## dpcd (Protein DPCD) in Xenopus laevis

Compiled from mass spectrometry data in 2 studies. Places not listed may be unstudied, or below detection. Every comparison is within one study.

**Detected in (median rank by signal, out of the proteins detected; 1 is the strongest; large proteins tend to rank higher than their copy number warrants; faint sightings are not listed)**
* oocytes	no. 1900 of 5100 (1 study)

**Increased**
* Xenopus laevis A6-MCI kidney epithelial cells (inducible Multicilin); dexamethasone (24 h) vs not induced: 2.1× (n=3)
* Xenopus laevis A6-MCI kidney epithelial cells (inducible Multicilin); dexamethasone (48 h) vs not induced: 3.4× (n=3)
* Xenopus laevis A6-MCI kidney epithelial cells (inducible Multicilin); dexamethasone (72 h) vs not induced: 4.2× (n=3)